Proteome of 3-day-old dark-grown wild-type Arabidopsis thaliana seedlings (mock-treated) (1 to 285 of 3993)

Whole wild-type Arabidopsis seedlings were grown in darkness for three days, mock-treated for two hours as controls for a methyl jasmonate experiment, then ground and analysed by isobaric-tag proteomics. At this stage, etiolated seedlings still rely on reserves stored in the seed, breaking down oil and storage proteins to fuel growth before photosynthesis begins.

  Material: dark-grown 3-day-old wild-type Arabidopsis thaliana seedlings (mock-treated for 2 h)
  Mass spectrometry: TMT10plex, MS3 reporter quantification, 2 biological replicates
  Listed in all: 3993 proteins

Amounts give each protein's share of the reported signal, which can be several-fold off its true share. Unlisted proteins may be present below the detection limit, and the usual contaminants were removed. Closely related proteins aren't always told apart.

| rank | gene name | description | abundance (%) |
| --- | --- | --- | --- |
| 1 | At2g05580 | Glycine-rich protein family | 1.7 |
| 2 | CRC | 12S seed storage protein CRC | 1.1 |
| 3 | AT2S4 | 2S seed storage protein 4 | 1 |
| 4 | ICL | Isocitrate lyase | 0.82 |
| 5 | LEA29 | Late embryogenesis abundant protein 29 | 0.75 |
| 6 | AT2S3 | 2S seed storage protein 3 | 0.72 |
| 7 | MS1 | 5-methyltetrahydropteroyltriglutamate--homocysteine methyltransferase 1 | 0.7 |
| 8 | RPS27AC/RPS27AB/RPS27AA | Ubiquitin-ribosomal protein eS31x fusion protein | 0.68 |
| 9 | CRB | 12S seed storage protein CRB | 0.68 |
| 10 | AT1G07930 | GTP binding Elongation factor Tu family protein | 0.6 |
| 11 | CRA1 | 12S seed storage protein CRA1 | 0.56 |
| 12 | GAPC1 | Glyceraldehyde-3-phosphate dehydrogenase GAPC1, cytosolic | 0.55 |
| 13 | rbcL | Ribulose bisphosphate carboxylase large chain | 0.51 |
| 14 | ACT7 | Actin-7 | 0.46 |
| 15 | FBA8 | Fructose-bisphosphate aldolase 8, cytosolic | 0.46 |
| 16 | SAHH1 | Adenosylhomocysteinase 1 | 0.45 |
| 17 | HSP70-1 | Heat shock 70 kDa protein 1 | 0.45 |
| 18 | At5g40420 | Oleosin 21.2 kDa | 0.43 |
| 19 | OL2 | Oleosin 20.3 kDa | 0.4 |
| 20 | LOS1 | Elongation factor 2 | 0.38 |
| 21 | At3g53040 | Late embryogenesis abundant protein At3g53040 | 0.38 |
| 22 | At2g42560 | late embryogenesis abundant domain-containing protein / LEA domain-containing protein | 0.37 |
| 23 | At3g17520 | Late embryogenesis abundant protein (LEA) family protein | 0.36 |
| 24 | PGK3 | Phosphoglycerate kinase 3, cytosolic | 0.33 |
| 25 | ARP1 | Large ribosomal subunit protein uL3z | 0.32 |
| 26 | MDH1 | Malate dehydrogenase 1, cytoplasmic | 0.3 |
| 27 | MLS | Malate synthase | 0.3 |
| 28 | ENO2 | Bifunctional enolase 2/transcriptional activator | 0.3 |
| 29 | ACO3 | Aconitate hydratase 3, mitochondrial | 0.28 |
| 30 | CRD | 12S seed storage protein CRD | 0.28 |
| 31 | LEA7 | Late embryogenesis abundant protein 7 | 0.28 |
| 32 | PDIL1-1 | Protein disulfide isomerase-like 1-1 | 0.26 |
| 33 | CTIMC | Triosephosphate isomerase, cytosolic | 0.25 |
| 34 | ATPA | ATP synthase subunit alpha, mitochondrial | 0.25 |
| 35 | BIP2 | Heat shock 70 kDa protein BIP2 | 0.25 |
| 36 | RPL4A | Large ribosomal subunit protein uL4z | 0.25 |
| 37 | PAP85 | Vicilin-like seed storage protein At3g22640 | 0.24 |
| 38 | AT2S1 | 2S seed storage protein 1 | 0.24 |
| 39 | HSP70-15 | Heat shock 70 kDa protein 15 | 0.24 |
| 40 | RPS3C | Small ribosomal subunit protein uS3x | 0.23 |
| 41 | NAI2 | TSA1-like protein | 0.23 |
| 42 | At1g14950 | Polyketide cyclase/dehydrase and lipid transport superfamily protein | 0.22 |
| 43 | At4g23670 | Polyketide cyclase/dehydrase and lipid transport superfamily protein | 0.22 |
| 44 | CYP18-4 | Peptidyl-prolyl cis-trans isomerase CYP18-4 | 0.22 |
| 45 | HSP90-2 | Heat shock protein 90-2 | 0.22 |
| 46 | CICDH | Cytosolic isocitrate dehydrogenase [NADP] | 0.22 |
| 47 | At2g32240 | FUNCTIONS IN: molecular_function unknown | 0.21 |
| 48 | At3g01570 | Oleosin 5 | 0.21 |
| 49 | ECP63 | Late embryogenesis abundant protein ECP63 | 0.21 |
| 50 | AHA2 | ATPase 2, plasma membrane-type | 0.2 |
| 51 | GLT1 | Glutamate synthase 1 [NADH], chloroplastic | 0.2 |
| 52 | CAT3 | Catalase-3 | 0.2 |
| 53 | PED1 | 3-ketoacyl-CoA thiolase 2, peroxisomal | 0.19 |
| 54 | PCK1 | Phosphoenolpyruvate carboxykinase (ATP) 1 | 0.19 |
| 55 | RPL8A | Large ribosomal subunit protein uL2z | 0.19 |
| 56 | NUCL1 | Nucleolin 1 | 0.19 |
| 57 | CYS6 | Cysteine proteinase inhibitor 6 | 0.19 |
| 58 | MFP2 | Peroxisomal fatty acid beta-oxidation multifunctional protein MFP2 | 0.19 |
| 59 | TUBA6 | Tubulin alpha-6 chain | 0.18 |
| 60 | CPN60B1 | Chaperonin 60 subunit beta 1, chloroplastic | 0.18 |
| 61 | GRF1 | 14-3-3-like protein GF14 chi | 0.18 |
| 62 | CDC48A | Cell division control protein 48 homolog A | 0.18 |
| 63 | AAC1 | ADP,ATP carrier protein 1, mitochondrial | 0.18 |
| 64 | SAM2 | S-adenosylmethionine synthase 2 | 0.17 |
| 65 | SESA5 | 2S seed storage protein 5 | 0.17 |
| 66 | RPL5B | Large ribosomal subunit protein uL18y | 0.17 |
| 67 | At5g08690/At5g08670/At5g08680 | ATP synthase subunit beta-2, mitochondrial | 0.17 |
| 68 | At1g57720 | Probable elongation factor 1-gamma 2 | 0.17 |
| 69 | PBP1 | PYK10-binding protein 1 | 0.17 |
| 70 | RPL7AA | Large ribosomal subunit protein eL8z | 0.17 |
| 71 | At4g21020 | Late embryogenesis abundant protein (LEA) family protein | 0.17 |
| 72 | MPPbeta | Probable mitochondrial-processing peptidase subunit beta, mitochondrial | 0.17 |
| 73 | PPC1 | Phosphoenolpyruvate carboxylase 1 | 0.16 |
| 74 | OBAP2A | Oil body-associated protein 2A | 0.16 |
| 75 | ANN1 | Annexin D1 | 0.16 |
| 76 | CP29A | 29 kDa ribonucleoprotein, chloroplastic | 0.16 |
| 77 | HSP90-7 | Endoplasmin homolog | 0.16 |
| 78 | AAE3 | Oxalate--CoA ligase | 0.16 |
| 79 | PATL1 | Patellin-1 | 0.16 |
| 80 | PDIL2-1 | Protein disulfide-isomerase like 2-1 | 0.15 |
| 81 | CAT2 | Catalase-2 | 0.15 |
| 82 | EBP1 | ERBB-3 BINDING PROTEIN 1 | 0.15 |
| 83 | RPS8A | Small ribosomal subunit protein eS8z | 0.15 |
| 84 | GRF10 | 14-3-3-like protein GF14 epsilon | 0.15 |
| 85 | TSN2 | Ribonuclease TUDOR 2 | 0.15 |
| 86 | GRF3 | 14-3-3-like protein GF14 psi | 0.14 |
| 87 | HSP70-6 | Heat shock 70 kDa protein 6, chloroplastic | 0.14 |
| 88 | RPS12A | Small ribosomal subunit protein eS12z | 0.14 |
| 89 | RPL7B | Large ribosomal subunit protein uL30y | 0.14 |
| 90 | LEA18 | Late embryogenesis abundant protein 18 | 0.14 |
| 91 | AT5G62700.1 | tubulin beta chain 3 | 0.14 |
| 92 | At5g59910/At3g46030/H2B/… | Histone H2B.11 | 0.14 |
| 93 | HIRD11 | Dehydrin HIRD11 | 0.14 |
| 94 | At4g25140 | Oleosin 18.5 kDa | 0.14 |
| 95 | At2g20420 | Succinate--CoA ligase [ADP-forming] subunit beta, mitochondrial | 0.14 |
| 96 | RPL10A | Large ribosomal subunit protein uL16z | 0.14 |
| 97 | UGP2 | UTP--glucose-1-phosphate uridylyltransferase 2 | 0.14 |
| 98 | HSP70-9 | Heat shock 70 kDa protein 9, mitochondrial | 0.13 |
| 99 | RPL17B | Large ribosomal subunit protein uL22y | 0.13 |
| 100 | VHA-A | V-type proton ATPase catalytic subunit A | 0.13 |
| 101 | VLN2 | Villin-2 | 0.13 |
| 102 | CRT1 | Calreticulin-1 | 0.13 |
| 103 | At4g31830 | unknown protein | 0.13 |
| 104 | At1g53240 | Malate dehydrogenase 1, mitochondrial | 0.13 |
| 105 | AT5G44310 | Late embryogenesis abundant protein (LEA) family protein | 0.13 |
| 106 | HSP70-10 | Heat shock 70 kDa protein 10, mitochondrial | 0.13 |
| 107 | NIR1 | Ferredoxin--nitrite reductase, chloroplastic | 0.13 |
| 108 | RPL23AB/RPL23AA | Large ribosomal subunit protein uL23y | 0.13 |
| 109 | RGGC | RGG repeats nuclear RNA binding protein C | 0.13 |
| 110 | NDK1 | Nucleoside diphosphate kinase 1 | 0.13 |
| 111 | ADK1 | Adenosine kinase 1 | 0.12 |
| 112 | LTI65 | Low-temperature-induced 65 kDa protein | 0.12 |
| 113 | At1g23190 | Probable phosphoglucomutase, cytoplasmic 1 | 0.12 |
| 114 | MDAR5 | Monodehydroascorbate reductase, chloroplastic/mitochondrial | 0.12 |
| 115 | RACK1A | Small ribosomal subunit protein RACK1z | 0.12 |
| 116 | CPN60A1 | Chaperonin 60 subunit alpha 1, chloroplastic | 0.12 |
| 117 | RPS19A | Small ribosomal subunit protein eS19z | 0.12 |
| 118 | NUDT3 | Nudix hydrolase 3 | 0.12 |
| 119 | CNX1 | Calnexin homolog 1 | 0.12 |
| 120 | At1g09310 | Protein of unknown function, DUF538 | 0.12 |
| 121 | NSP2 | Thiohydroximate-O-sulfate sulfur/sulfate-lyase (nitrile-forming) NSP2 | 0.12 |
| 122 | ALATS | Alanine--tRNA ligase | 0.12 |
| 123 | AVP1 | Pyrophosphate-energized vacuolar membrane proton pump 1 | 0.12 |
| 124 | PLDALPHA1 | Phospholipase D alpha 1 | 0.12 |
| 125 | TKL-1 | Transketolase-1, chloroplastic | 0.12 |
| 126 | PGDH1 | D-3-phosphoglycerate dehydrogenase 1, chloroplastic | 0.12 |
| 127 | APX1 | L-ascorbate peroxidase 1, cytosolic | 0.12 |
| 128 | ACX1 | Peroxisomal acyl-coenzyme A oxidase 1 | 0.11 |
| 129 | IAR4 | Pyruvate dehydrogenase E1 component subunit alpha-2, mitochondrial | 0.11 |
| 130 | AT5G01300 | PEBP (phosphatidylethanolamine-binding protein) family protein | 0.11 |
| 131 | UGD3 | UDP-glucose 6-dehydrogenase 3 | 0.11 |
| 132 | TIL | Temperature-induced lipocalin-1 | 0.11 |
| 133 | TIF3A1 | Eukaryotic translation initiation factor 3 subunit A | 0.11 |
| 134 | RPS11A | Small ribosomal subunit protein uS17z | 0.11 |
| 135 | CPN60 | Chaperonin CPN60, mitochondrial | 0.11 |
| 136 | CYP18-3/CYP19-2 | Peptidyl-prolyl cis-trans isomerase CYP18-3 | 0.11 |
| 137 | PDIL1-4 | Protein disulfide isomerase-like 1-4 | 0.11 |
| 138 | CSY3 | Citrate synthase 3, peroxisomal | 0.11 |
| 139 | PAF1/PAF2 | Proteasome subunit alpha type-1-A | 0.11 |
| 140 | AXS1 | UDP-D-apiose/UDP-D-xylose synthase 1 | 0.11 |
| 141 | DIM | Delta(24)-sterol reductase | 0.11 |
| 142 | AT5G50700 | hydroxysteroid dehydrogenase 1 | 0.11 |
| 143 | RPS6B | Small ribosomal subunit protein eS6y | 0.11 |
| 144 | TIF4A-2 | Eukaryotic initiation factor 4A-2 | 0.11 |
| 145 | CHC1 | Clathrin heavy chain 1 | 0.11 |
| 146 | RPS5A | Small ribosomal subunit protein uS7z | 0.11 |
| 147 | FMT | Clustered mitochondria protein | 0.11 |
| 148 | JAL34 | Jacalin-related lectin 34 | 0.1 |
| 149 | NSP1 | Thiohydroximate-O-sulfate sulfur/sulfate-lyase (nitrile-forming) NSP1 | 0.1 |
| 150 | At1g09640 | Probable elongation factor 1-gamma 1 | 0.1 |
| 151 | SCP2 | Sterol carrier protein 2 | 0.1 |
| 152 | RHM1 | Trifunctional UDP-glucose 4,6-dehydratase/UDP-4-keto-6-deoxy-D-glucose 3,5-epimerase/UDP-4-keto-L-rhamnose-reductase RHM1 | 0.1 |
| 153 | At4g34450 | Coatomer subunit gamma | 0.1 |
| 154 | MPT3 | Mitochondrial phosphate carrier protein 3, mitochondrial | 0.1 |
| 155 | RPL27AC/RPL27AB | Large ribosomal subunit protein uL15x | 0.1 |
| 156 | TPP2 | Tripeptidyl-peptidase 2 | 0.1 |
| 157 | RPL21E | Large ribosomal subunit protein eL21x/eL21w | 0.1 |
| 158 | ACLB-1 | ATP-citrate synthase beta chain protein 1 | 0.1 |
| 159 | CCT4 | T-complex protein 1 subunit delta | 0.1 |
| 160 | PGM1 | 2,3-bisphosphoglycerate-independent phosphoglycerate mutase 1 | 0.1 |
| 161 | FBA3 | Fructose-bisphosphate aldolase 3, chloroplastic | 0.1 |
| 162 | At2g36580 | Pyruvate kinase family protein | 0.1 |
| 163 | TWN2 | Valine--tRNA ligase, mitochondrial 1 | 0.099 |
| 164 | OBAP1A | Oil body-associated protein 1A | 0.099 |
| 165 | AT5G13420.1 | Aldolase-type TIM barrel family protein | 0.098 |
| 166 | PATL2 | Patellin-2 | 0.098 |
| 167 | RPS23B/RPS23A | Small ribosomal subunit protein uS12y | 0.098 |
| 168 | ASP2 | Aspartate aminotransferase, cytoplasmic isozyme 1 | 0.098 |
| 169 | CCT2 | T-complex protein 1 subunit beta | 0.098 |
| 170 | GRF2 | 14-3-3-like protein GF14 omega | 0.097 |
| 171 | RPN2 | Dolichyl-diphosphooligosaccharide--protein glycosyltransferase subunit 2 | 0.097 |
| 172 | HDT2 | Histone deacetylase HDT2 | 0.097 |
| 173 | MPA1 | Puromycin-sensitive aminopeptidase | 0.097 |
| 174 | RBCS-2B/RBCS-3B/RBCS-1B | Ribulose bisphosphate carboxylase small subunit 2B, chloroplastic | 0.096 |
| 175 | UXS3 | UDP-glucuronic acid decarboxylase 3 | 0.096 |
| 176 | ELF5A-2 | Eukaryotic translation initiation factor 5A-2 | 0.095 |
| 177 | AT1G18070 | Translation elongation factor EF1A/initiation factor IF2gamma family protein | 0.095 |
| 178 | ANN2 | Annexin D2 | 0.094 |
| 179 | VDAC1 | Mitochondrial outer membrane protein porin 1 | 0.094 |
| 180 | GDI2 | Guanosine nucleotide diphosphate dissociation inhibitor 2 | 0.094 |
| 181 | NIT1 | Nitrilase 1 | 0.094 |
| 182 | PPDK | Pyruvate, phosphate dikinase 1, chloroplastic | 0.094 |
| 183 | ACO1 | Aconitate hydratase 1 | 0.094 |
| 184 | PORB | Protochlorophyllide reductase B, chloroplastic | 0.093 |
| 185 | At3g05900 | neurofilament protein-related | 0.093 |
| 186 | AT5G01670 | NAD(P)-linked oxidoreductase superfamily protein | 0.093 |
| 187 | At5g19510 | Elongation factor 1-beta 2 | 0.092 |
| 188 | TSN1 | Ribonuclease TUDOR 1 | 0.092 |
| 189 | VHA-C | V-type proton ATPase subunit C | 0.092 |
| 190 | At3g58610 | Ketol-acid reductoisomerase, chloroplastic | 0.092 |
| 191 | XYL1 | Alpha-xylosidase 1 | 0.092 |
| 192 | At1g29470 | Probable methyltransferase PMT24 | 0.091 |
| 193 | EIF(ISO)4G1 | Eukaryotic translation initiation factor isoform 4G-1 | 0.091 |
| 194 | At3g13930 | Dihydrolipoyllysine-residue acetyltransferase component 2 of pyruvate dehydrogenase complex, mitochondrial | 0.09 |
| 195 | At4g18030 | Probable methyltransferase PMT14 | 0.09 |
| 196 | RPS20A | Small ribosomal subunit protein uS10z/uS10x | 0.09 |
| 197 | RPL14B | Large ribosomal subunit protein eL14y | 0.09 |
| 198 | At4g22670 | FAM10 family protein At4g22670 | 0.09 |
| 199 | UBP13 | Ubiquitin C-terminal hydrolase 13 | 0.09 |
| 200 | At2g21390 | Coatomer subunit alpha-2 | 0.089 |
| 201 | METK4 | S-adenosylmethionine synthase 4 | 0.089 |
| 202 | BXL2 | Probable beta-D-xylosidase 2 | 0.089 |
| 203 | PDIL1-2 | Protein disulfide isomerase-like 1-2 | 0.089 |
| 204 | AT2G35040 | AICARFT/IMPCHase bienzyme family protein | 0.089 |
| 205 | TRX3 | Thioredoxin H3 | 0.088 |
| 206 | VDAC2 | Mitochondrial outer membrane protein porin 2 | 0.088 |
| 207 | MPPalpha1 | Probable mitochondrial-processing peptidase subunit alpha-1, mitochondrial | 0.088 |
| 208 | CCT1 | T-complex protein 1 subunit alpha | 0.088 |
| 209 | RPL32A | Large ribosomal subunit protein eL32z | 0.088 |
| 210 | At3g11710 | Lysine--tRNA ligase, cytoplasmic | 0.088 |
| 211 | RPSaA | Small ribosomal subunit protein uS2z | 0.088 |
| 212 | ACT2/ACT8 | Actin-2 | 0.087 |
| 213 | PME3 | Pectinesterase/pectinesterase inhibitor 3 | 0.087 |
| 214 | At2g28490 | Vicilin-like seed storage protein At2g28490 | 0.087 |
| 215 | ACX3 | Acyl-coenzyme A oxidase 3, peroxisomal | 0.086 |
| 216 | RBG7 | Glycine-rich RNA-binding protein 7 | 0.086 |
| 217 | PHOT1 | Phototropin-1 | 0.086 |
| 218 | ECA4 | Calcium-transporting ATPase 4, endoplasmic reticulum-type | 0.086 |
| 219 | ATJ2 | Chaperone protein dnaJ 2 | 0.086 |
| 220 | GDCST | Aminomethyltransferase, mitochondrial | 0.085 |
| 221 | PRXIIE | Peroxiredoxin-2E, chloroplastic | 0.085 |
| 222 | PME18 | Pectinesterase/pectinesterase inhibitor 18 | 0.085 |
| 223 | YchF1 | Obg-like ATPase 1 | 0.085 |
| 224 | At5g28840 | GDP-mannose 3,5-epimerase | 0.084 |
| 225 | CCT7 | T-complex protein 1 subunit eta | 0.084 |
| 226 | TUFA | Elongation factor Tu, mitochondrial | 0.084 |
| 227 | RPS15AA/RPS15AD | Small ribosomal subunit protein uS8z/uS8w | 0.084 |
| 228 | ASP1 | Aspartate aminotransferase, mitochondrial | 0.084 |
| 229 | VHA-E1 | V-type proton ATPase subunit E1 | 0.083 |
| 230 | At4g10320 | Isoleucine--tRNA ligase, cytoplasmic | 0.083 |
| 231 | RPL18AB | Large ribosomal subunit protein eL20y | 0.083 |
| 232 | At5g05010 | Coatomer subunit delta | 0.083 |
| 233 | AT4G31340 | myosin heavy chain-related | 0.083 |
| 234 | CCT3 | T-complex protein 1 subunit gamma | 0.082 |
| 235 | ASP3 | Aspartate aminotransferase 3, chloroplastic | 0.082 |
| 236 | RPL22B | Large ribosomal subunit protein eL22z | 0.081 |
| 237 | At1g30230 | Elongation factor 1-delta 1 | 0.081 |
| 238 | GLN1-3 | Glutamine synthetase cytosolic isozyme 1-3 | 0.08 |
| 239 | ADF3 | Actin-depolymerizing factor 3 | 0.08 |
| 240 | RPN3A | 26S proteasome non-ATPase regulatory subunit 3 homolog A | 0.08 |
| 241 | At1g65010 | Putative WEB family protein At1g65010, chloroplastic | 0.08 |
| 242 | RANBP1A | Ran-binding protein 1 homolog a | 0.08 |
| 243 | RPS4B/RPS4A | Small ribosomal subunit protein eS4y | 0.08 |
| 244 | MUR1 | GDP-mannose 4,6 dehydratase 2 | 0.079 |
| 245 | TMN9 | Transmembrane 9 superfamily member 9 | 0.079 |
| 246 | APA1 | Aspartic proteinase A1 | 0.079 |
| 247 | PP2AA1 | Serine/threonine-protein phosphatase 2A 65 kDa regulatory subunit A alpha isoform | 0.079 |
| 248 | BGLU19 | Beta-glucosidase 19 | 0.079 |
| 249 | RPS13B | Small ribosomal subunit protein uS15y | 0.079 |
| 250 | VHA-B3 | V-type proton ATPase subunit B3 | 0.078 |
| 251 | At1g60710 | Probable aldo-keto reductase 4 | 0.078 |
| 252 | At5g39570 | Uncharacterized protein At5g39570 | 0.078 |
| 253 | RPL13B | Large ribosomal subunit protein eL13z | 0.078 |
| 254 | CCT8 | T-complex protein 1 subunit theta | 0.078 |
| 255 | APM1 | Aminopeptidase M1 | 0.077 |
| 256 | RGP1 | UDP-arabinopyranose mutase 1 | 0.077 |
| 257 | At5g26710 | Glutamate--tRNA ligase, cytoplasmic | 0.077 |
| 258 | CYP19-3 | Peptidyl-prolyl cis-trans isomerase CYP19-3 | 0.077 |
| 259 | At1g29880 | Glycine--tRNA ligase, mitochondrial 1 | 0.077 |
| 260 | At5g08300 | Succinate--CoA ligase [ADP-forming] subunit alpha-1, mitochondrial | 0.077 |
| 261 | At1g52360 | Coatomer subunit beta'-2 | 0.076 |
| 262 | DTC | Mitochondrial dicarboxylate/tricarboxylate transporter DTC | 0.075 |
| 263 | CLPC1 | Chaperone protein ClpC1, chloroplastic | 0.075 |
| 264 | AT5G08570.1 | Pyruvate kinase family protein | 0.074 |
| 265 | CAP1 | Cyclase-associated protein 1 | 0.074 |
| 266 | PGK1 | Phosphoglycerate kinase 1, chloroplastic | 0.074 |
| 267 | GAPB | Glyceraldehyde-3-phosphate dehydrogenase GAPB, chloroplastic | 0.074 |
| 268 | RPS3AB | Small ribosomal subunit protein eS1y | 0.074 |
| 269 | XTH4 | Xyloglucan endotransglucosylase/hydrolase protein 4 | 0.074 |
| 270 | AT1G70770.2 | Protein of unknown function DUF2359, transmembrane | 0.074 |
| 271 | RPL37AC | Large ribosomal subunit protein eL43y | 0.074 |
| 272 | LEA46 | Late embryogenesis abundant protein 46 | 0.073 |
| 273 | At5g40450 | unknown protein | 0.073 |
| 274 | At1g14930 | Polyketide cyclase/dehydrase and lipid transport superfamily protein | 0.073 |
| 275 | RPS7C | Small ribosomal subunit protein eS7x | 0.072 |
| 276 | MTHFR2 | Methylenetetrahydrofolate reductase (NADH) 2 | 0.072 |
| 277 | SBT1.4 | Subtilisin-like protease SBT1.4 | 0.072 |
| 278 | PCAP1 | Plasma membrane-associated cation-binding protein 1 | 0.071 |
| 279 | PFP-BETA1 | Pyrophosphate--fructose 6-phosphate 1-phosphotransferase subunit beta 1 | 0.071 |
| 280 | RPS2C | Small ribosomal subunit protein uS5x | 0.071 |
| 281 | At5g13450 | ATP synthase subunit O, mitochondrial | 0.071 |
| 282 | RPS9B | Small ribosomal subunit protein uS4z | 0.071 |
| 283 | ALAAT1 | Alanine aminotransferase 1, mitochondrial | 0.071 |
| 284 | SRK2H | Serine/threonine-protein kinase SRK2H | 0.07 |
| 285 | P23-1 | Co-chaperone protein p23-1 | 0.07 |

The most abundant proteins include residual seed proteins: 12S cruciferins, 2S albumins, oleosins and many late embryogenesis abundant proteins. Isocitrate lyase and malate synthase, the two enzymes unique to the glyoxylate cycle that converts stored oil into sugar, rank high, as expected for seedlings living on seed reserves in the dark.